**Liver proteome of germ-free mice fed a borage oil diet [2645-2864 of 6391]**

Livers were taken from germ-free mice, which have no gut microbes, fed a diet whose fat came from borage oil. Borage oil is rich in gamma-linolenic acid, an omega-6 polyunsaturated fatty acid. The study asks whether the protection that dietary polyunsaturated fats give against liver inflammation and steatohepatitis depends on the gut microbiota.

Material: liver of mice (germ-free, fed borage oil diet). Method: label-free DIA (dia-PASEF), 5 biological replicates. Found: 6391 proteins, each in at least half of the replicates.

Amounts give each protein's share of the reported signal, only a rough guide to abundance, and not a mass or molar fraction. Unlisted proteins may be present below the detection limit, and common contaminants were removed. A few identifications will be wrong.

- Nucleoside diphosphate-linked moiety X motif 6 (Nudt6) — 21 ppm
- Glycogen [starch] synthase, muscle (Gys1) — 21 ppm
- WASH complex subunit 3 (Washc3) — 21 ppm
- Inositol polyphosphate 5-phosphatase K (Inpp5k) — 21 ppm
- Tetratricopeptide repeat protein 1 (Ttc1) — 21 ppm
- WW domain-binding protein 2 (Wbp2) — 21 ppm
- Putative peptidyl-tRNA hydrolase PTRHD1 (Ptrhd1) — 21 ppm
- Beta-hexosaminidase subunit beta (Hexb) — 21 ppm
- COMM domain-containing protein 1 (Commd1) — 21 ppm
- Protein odr-4 homolog (Odr4) — 21 ppm
- Importin-9 (Ipo9) — 20 ppm
- Heat shock 70 kDa protein 13 (Hspa13) — 20 ppm
- Splicing regulator ARVCF (Arvcf) — 20 ppm
- Mitochondrial import receptor subunit TOM40 homolog (Tomm40) — 20 ppm
- Cyclic GMP-AMP phosphodiesterase SMPDL3A (Smpdl3a) — 20 ppm
- Glutamate-rich WD repeat-containing protein 1 (Grwd1) — 20 ppm
- 1-acyl-sn-glycerol-3-phosphate acyltransferase gamma (Agpat3) — 20 ppm
- Gamma-aminobutyric acid receptor-associated protein-like 1 (Gabarapl1) — 20 ppm
- Cyclin-dependent kinase 11B (Cdk11b) — 20 ppm
- Golgin subfamily A member 4 (Golga4) — 20 ppm
- Cullin-4A (Cul4a) — 20 ppm
- BAG family molecular chaperone regulator 1 (Bag1) — 20 ppm
- Trafficking protein particle complex subunit 2-like protein (Trappc2l) — 20 ppm
- Flotillin-1 (Flot1) — 20 ppm
- E3 ubiquitin-protein ligase makorin-2 (Mkrn2) — 20 ppm
- Ubiquitin carboxyl-terminal hydrolase 16 (Usp16) — 20 ppm
- Protoporphyrinogen oxidase (Ppox) — 20 ppm
- Serine/threonine-protein phosphatase 4 regulatory subunit 2 (Ppp4r2) — 20 ppm
- Epithelial splicing regulatory protein 2 (Esrp2) — 20 ppm
- SAP domain-containing ribonucleoprotein (Sarnp) — 20 ppm
- Dynactin subunit 3 (Dctn3) — 20 ppm
- Methionine aminopeptidase 1D, mitochondrial (Metap1d) — 20 ppm
- NEDD4-like E3 ubiquitin-protein ligase WWP1 (Wwp1) — 20 ppm
- Peptide-N(4)-(N-acetyl-beta-glucosaminyl)asparagine amidase (Ngly1) — 20 ppm
- 28S rRNA (cytosine-C(5))-methyltransferase (Nop2) — 20 ppm
- Ribosomal L1 domain-containing protein 1 (Rsl1d1) — 20 ppm
- Vesicle transport protein USE1 (Use1) — 20 ppm
- Serine hydrolase-like protein (Serhl) — 20 ppm
- Interferon-inducible double-stranded RNA-dependent protein kinase activator A (Prkra) — 20 ppm
- Zinc finger protein ZPR1 (Zpr1) — 20 ppm
- Complement C5 (C5) — 20 ppm
- Splicing factor 3B subunit 6 (Sf3b6) — 20 ppm
- WD repeat-containing protein 11 (Wdr11) — 20 ppm
- Low affinity immunoglobulin gamma Fc region receptor II (Fcgr2) — 20 ppm
- ER membrane protein complex subunit 10 (Emc10) — 20 ppm
- ATP-dependent RNA helicase SUPV3L1, mitochondrial (Supv3l1) — 20 ppm
- Cysteine-rich protein 1 (Crip1) — 20 ppm
- Cell cycle and apoptosis regulator protein 2 (Ccar2) — 20 ppm
- Ribonuclease P protein subunit p30 (Rpp30) — 20 ppm
- Serine/threonine-protein phosphatase 6 regulatory subunit 1 (Ppp6r1) — 20 ppm
- Bis(monoacylglycero)phosphate synthase CLN5 (Cln5) — 20 ppm
- GDP-D-glucose phosphorylase 1 (Gdpgp1) — 20 ppm
- Large ribosomal subunit protein mL44 (Mrpl44) — 20 ppm
- RNA-binding protein 15 (Rbm15) — 20 ppm
- Succinyl-CoA:3-ketoacid coenzyme A transferase 1, mitochondrial (Oxct1) — 20 ppm
- Reticulophagy regulator 3 (Retreg3) — 20 ppm
- Rho guanine nucleotide exchange factor 1 (Arhgef1) — 20 ppm
- Nuclear pore complex protein Nup54 (Nup54) — 20 ppm
- DnaJ homolog subfamily C member 1 (Dnajc1) — 20 ppm
- 3-oxo-5-alpha-steroid 4-dehydrogenase 1 (Srd5a1) — 20 ppm
- CDGSH iron-sulfur domain-containing protein 2 (Cisd2) — 20 ppm
- Lipoyl amidotransferase LIPT1, mitochondrial (Lipt1) — 20 ppm
- U6 snRNA-associated Sm-like protein LSm5 (Lsm5) — 20 ppm
- Phosphatidylinositol 3-kinase regulatory subunit alpha (Pik3r1) — 20 ppm
- Large ribosomal subunit protein uL16m (Mrpl16) — 20 ppm
- Intersectin-2 (Itsn2) — 20 ppm
- Protein NipSnap homolog 2 (Nipsnap2) — 20 ppm
- Chloride intracellular channel protein 5 (Clic5) — 20 ppm
- Insulin-like growth factor 1 (Igf1) — 20 ppm
- Phosphopantothenoylcysteine decarboxylase (Ppcdc) — 20 ppm
- Protein PML (Pml) — 20 ppm
- Glycerophosphocholine phosphodiesterase GPCPD1 (Gpcpd1) — 20 ppm
- Protein-L-isoaspartate O-methyltransferase domain-containing protein 1 (Pcmtd1) — 20 ppm
- F-actin-uncapping protein LRRC16A (Carmil1) — 20 ppm
- THO complex subunit 6 homolog (Thoc6) — 20 ppm
- Migration and invasion enhancer 1 (Mien1) — 20 ppm
- Protein C19orf12 homolog (Q8WUR0) — 20 ppm
- Ethanolamine kinase 2 (Etnk2) — 20 ppm
- Riboflavin kinase (Rfk) — 20 ppm
- Mitochondrial protein C2orf69 homolog (Q9D9H8) — 20 ppm
- Ras-related protein Rap-1b (Rap1b) — 19 ppm
- Small ubiquitin-related modifier 1 (Sumo1) — 19 ppm
- Pleckstrin homology domain-containing family F member 2 (Plekhf2) — 19 ppm
- Ubiquitin carboxyl-terminal hydrolase CYLD (Cyld) — 19 ppm
- Eukaryotic translation initiation factor 4E type 2 (Eif4e2) — 19 ppm
- Vitamin K epoxide reductase complex subunit 1-like protein 1 (Vkorc1l1) — 19 ppm
- Pre-mRNA-processing-splicing factor 8 (Prpf8) — 19 ppm
- Cyclin-dependent kinase 4 inhibitor C (Cdkn2c) — 19 ppm
- Ras-related protein Rab-6A (Rab6a) — 19 ppm
- Golgi-associated PDZ and coiled-coil motif-containing protein (Gopc) — 19 ppm
- Testis-expressed protein 2 (Tex2) — 19 ppm
- MMS19 nucleotide excision repair protein homolog (Mms19) — 19 ppm
- Dolichyl-diphosphooligosaccharide--protein glycosyltransferase subunit STT3B (Stt3b) — 19 ppm
- Rabankyrin-5 (Ankfy1) — 19 ppm
- DNA-directed RNA polymerase II subunit RPB3 (Polr2c) — 19 ppm
- ER membrane protein complex subunit 1 (Emc1) — 19 ppm
- Scaffold attachment factor B1 (Safb) — 19 ppm
- Nicastrin (Ncstn) — 19 ppm
- Integrin-linked kinase-associated serine/threonine phosphatase 2C (Ilkap) — 19 ppm
- N-terminal EF-hand calcium-binding protein 1 (Necab1) — 19 ppm
- Large ribosomal subunit protein mL50 (Mrpl50) — 19 ppm
- Nucleoplasmin-3 (Npm3) — 19 ppm
- Scaffold attachment factor B2 (Safb2) — 19 ppm
- Ceramide synthase 2 (Cers2) — 19 ppm
- E3 ubiquitin-protein ligase RNF185 (Rnf185) — 19 ppm
- Methyl-CpG-binding protein 2 (Mecp2) — 19 ppm
- Sec1 family domain-containing protein 2 (Scfd2) — 19 ppm
- AN1-type zinc finger protein 1 (Zfand1) — 19 ppm
- Heat shock 70 kDa protein 14 (Hspa14) — 19 ppm
- KN motif and ankyrin repeat domain-containing protein 2 (Kank2) — 19 ppm
- PDZ domain-containing protein MAGIX (Magix) — 19 ppm
- Phosphoserine phosphatase (Psph) — 19 ppm
- Phosphorylase b kinase regulatory subunit beta (Phkb) — 19 ppm
- Inositol-3-phosphate synthase 1 (Isyna1) — 19 ppm
- TBC1 domain family member 15 (Tbc1d15) — 19 ppm
- Vacuolar protein sorting-associated protein 26B (Vps26b) — 19 ppm
- Neutral cholesterol ester hydrolase 1 (Nceh1) — 19 ppm
- Serine/threonine-protein phosphatase PP1-alpha catalytic subunit (Ppp1ca) — 19 ppm
- Multifunctional procollagen lysine hydroxylase and glycosyltransferase LH3 (Plod3) — 19 ppm
- HIG1 domain family member 1A, mitochondrial (Higd1a) — 19 ppm
- Enhancer of mRNA-decapping protein 4 (Edc4) — 19 ppm
- Mitochondrial coenzyme A diphosphatase NUDT8 (Nudt8) — 19 ppm
- Mitochondrial tRNA-specific 2-thiouridylase 1 (Trmu) — 19 ppm
- ATP-dependent RNA helicase DHX29 (Dhx29) — 19 ppm
- Fatty acid-binding protein 5 (Fabp5) — 19 ppm
- Rho-associated protein kinase 1 (Rock1) — 19 ppm
- Ribosome biogenesis protein WDR12 (Wdr12) — 19 ppm
- Lipid scramblase CLPTM1L (Clptm1l) — 19 ppm
- Nucleotide sugar transporter SLC35D1 (Slc35d1) — 19 ppm
- Rap1 GTPase-GDP dissociation stimulator 1 (Rap1gds1) — 19 ppm
- H-2 class I histocompatibility antigen, D-B alpha chain (H2-D1) — 19 ppm
- Cytochrome c oxidase subunit 7C, mitochondrial (Cox7c) — 19 ppm
- V-type proton ATPase subunit d 1 (Atp6v0d1) — 19 ppm
- Serine/threonine-protein kinase Sgk2 (Sgk2) — 19 ppm
- Regulator of chromosome condensation (Rcc1) — 19 ppm
- N-acetylglucosamine-6-sulfatase (Gns) — 19 ppm
- Quinone oxidoreductase-like protein 1 (Cryzl1) — 19 ppm
- Lysine-specific demethylase 3B (Kdm3b) — 19 ppm
- Ubiquilin-4 (Ubqln4) — 19 ppm
- Lysosomal acid phosphatase (Acp2) — 19 ppm
- Extended synaptotagmin-2 (Esyt2) — 19 ppm
- Protein Njmu-R1 (Q9CYI0) — 19 ppm
- BSD domain-containing protein 1 (Bsdc1) — 19 ppm
- Trafficking protein particle complex subunit 2 (Trappc2) — 19 ppm
- Crooked neck-like protein 1 (Crnkl1) — 18 ppm
- Putative RNA-binding protein Luc7-like 1 (Luc7l) — 18 ppm
- Phosphopentomutase (Pgm2) — 18 ppm
- Protein farnesyltransferase/geranylgeranyltransferase type-1 subunit alpha (Fnta) — 18 ppm
- NAD-dependent protein lipoamidase sirtuin-4, mitochondrial (Sirt4) — 18 ppm
- N-alpha-acetyltransferase 16, NatA auxiliary subunit (Naa16) — 18 ppm
- Neutrophil gelatinase-associated lipocalin (Lcn2) — 18 ppm
- E3 ubiquitin-protein ligase TRIM11 (Trim11) — 18 ppm
- Signal transducer and activator of transcription 2 (Stat2) — 18 ppm
- Serine/threonine-protein phosphatase 2A catalytic subunit beta isoform (Ppp2cb) — 18 ppm
- WD repeat-containing protein 37 (Wdr37) — 18 ppm
- Small ribosomal subunit protein bS6m (Mrps6) — 18 ppm
- Rho GTPase-activating protein 17 (Arhgap17) — 18 ppm
- RNA-binding protein FXR2 (Fxr2) — 18 ppm
- ATPase WRNIP1 (Wrnip1) — 18 ppm
- Polyadenylate-binding protein-interacting protein 1 (Paip1) — 18 ppm
- CCR4-NOT transcription complex subunit 10 (Cnot10) — 18 ppm
- Transcription elongation factor SPT4-A (Supt4h1a/Supt4h1b) — 18 ppm
- Transcription elongation regulator 1 (Tcerg1) — 18 ppm
- Calcium/calmodulin-dependent protein kinase type II subunit delta (Camk2d) — 18 ppm
- Tensin-3 (Tns3) — 18 ppm
- 60S ribosomal export protein NMD3 (Nmd3) — 18 ppm
- Ketimine reductase mu-crystallin (Crym) — 18 ppm
- U3 small nucleolar ribonucleoprotein protein MPP10 (Mphosph10) — 18 ppm
- Dolichyl-diphosphooligosaccharide--protein glycosyltransferase subunit STT3A (Stt3a) — 18 ppm
- COP9 signalosome complex subunit 1 (Gps1) — 18 ppm
- Peptidyl-prolyl cis-trans isomerase-like 1 (Ppil1) — 18 ppm
- Protein O-glucosyltransferase 1 (Poglut1) — 18 ppm
- Protein phosphatase 1G (Ppm1g) — 18 ppm
- Glucose-induced degradation protein 8 homolog (Gid8) — 18 ppm
- Cytochrome c oxidase assembly factor 6 homolog (Coa6) — 18 ppm
- NudC domain-containing protein 1 (Nudcd1) — 18 ppm
- Arf-GAP with Rho-GAP domain, ANK repeat and PH domain-containing protein 1 (Arap1) — 18 ppm
- WASH complex subunit 2 (Washc2) — 18 ppm
- Proteasome inhibitor PI31 subunit (Psmf1) — 18 ppm
- Endoplasmic reticulum lectin 1 (Erlec1) — 18 ppm
- Lysophosphatidylserine lipase ABHD12 (Abhd12) — 18 ppm
- 2-hydroxyacyl-CoA lyase 2 (Ilvbl) — 18 ppm
- Cadherin-1 (Cdh1) — 18 ppm
- U5 small nuclear ribonucleoprotein 200 kDa helicase (Snrnp200) — 18 ppm
- Histone H1.0 (H1-0) — 18 ppm
- Replication protein A 32 kDa subunit (Rpa2) — 18 ppm
- Ubiquitin-conjugating enzyme E2 R2 (Ube2r2) — 18 ppm
- Lysosomal Pro-X carboxypeptidase (Prcp) — 18 ppm
- 2-aminoethanethiol dioxygenase (Ado) — 18 ppm
- BRCA1-associated protein (Brap) — 18 ppm
- Ran-binding protein 10 (Ranbp10) — 18 ppm
- Protein mono-ADP-ribosyltransferase PARP10 (Parp10) — 18 ppm
- Exostosin-2 (Ext2) — 18 ppm
- Cleavage and polyadenylation specificity factor subunit 4 (Cpsf4) — 18 ppm
- NHL repeat-containing protein 3 (Nhlrc3) — 18 ppm
- Three-prime repair exonuclease 1 (Trex1) — 18 ppm
- Protein ZNRD2 (Znrd2) — 18 ppm
- UPF0235 protein C15orf40 homolog (Q9CRC3) — 18 ppm
- NEDD8-activating enzyme E1 catalytic subunit (Uba3) — 18 ppm
- Zinc finger protein 638 (Znf638) — 18 ppm
- Pre-rRNA-processing protein TSR2 homolog (Tsr2) — 18 ppm
- Fetuin-B (Fetub) — 18 ppm
- Ragulator complex protein LAMTOR2 (Lamtor2) — 18 ppm
- Thioredoxin reductase-like selenoprotein T (Selenot) — 18 ppm
- Small integral membrane protein 12 (Smim12) — 18 ppm
- E3 ubiquitin-protein ligase RNF181 (Rnf181) — 18 ppm
- DnaJ homolog subfamily C member 11 (Dnajc11) — 18 ppm
- Cytosolic purine 5'-nucleotidase (Nt5c2) — 18 ppm
- Serine/threonine-protein phosphatase PP1-beta catalytic subunit (Ppp1cb) — 18 ppm
- Vesicle transport through interaction with t-SNAREs homolog 1B (Vti1b) — 18 ppm
- Syntaxin-18 (Stx18) — 18 ppm
- Exosome complex component RRP45 (Exosc9) — 18 ppm
- Striatin-3 (Strn3) — 18 ppm
- Kinesin-like protein KIF1C (Kif1c) — 18 ppm
- Ras-related protein Rab-9A (Rab9a) — 18 ppm
- DDB1- and CUL4-associated factor 7 (Dcaf7) — 18 ppm
- Cyclic AMP-responsive element-binding protein 1 (Creb1) — 18 ppm
- ADP-ribose pyrophosphatase, mitochondrial (Nudt9) — 18 ppm
- Alpha/beta-tubulin-N-acetyltransferase 9 (Nat9) — 18 ppm
- Progranulin (Grn) — 18 ppm